PRELP – Prolargin, Macaca mulatta [F7FA61]

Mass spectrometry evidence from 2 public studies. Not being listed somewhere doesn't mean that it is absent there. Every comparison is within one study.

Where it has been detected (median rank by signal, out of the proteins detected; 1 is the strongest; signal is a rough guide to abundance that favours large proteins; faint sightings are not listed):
- ovary	rank 22 of 4400 (1 study)
- carotid artery	rank 26 of 4500 (1 study)
- femoral artery	rank 25 of 3500 (1 study)
- aortic arch	rank 30 of 4800 (1 study)
- uterus	rank 34 of 4800 (1 study)
- skin of back	rank 38 of 5300 (1 study)
- fallopian tube	rank 42 of 6400 (1 study)
- femoral vein	rank 34 of 3300 (1 study)
- facial skin	rank 39 of 3400 (1 study)
- cecum	rank 64 of 6500 (1 study)
- ileocecum	rank 61 of 5300 (1 study)
- lung	rank 110 of 6200 (1 study)
- spleen	rank 140 of 6400 (1 study)
- thyroid gland	rank 140 of 5000 (1 study)
- stomach	rank 160 of 6600 (1 study)
- adrenal gland	rank 180 of 7100 (1 study)
- duodenum	rank 260 of 5900 (1 study)
- thymus	rank 280 of 6800 (1 study)
- heart	rank 260 of 3300 (1 study)
- skeletal muscle	rank 340 of 2000 (1 study)
- pituitary gland	rank 790 of 7200 (1 study)
- pancreas	rank 700 of 5300 (1 study)
- kidney	rank 760 of 5900 (1 study)
- liver	rank 1200 of 4900 (1 study)
- cerebrospinal fluid	rank 530 of 750 (1 study)
- frontal pole	rank 2800 of 6000 (1 study)
- hypothalamus	rank 3100 of 6100 (1 study)
- hippocampus	rank 3400 of 5800 (1 study)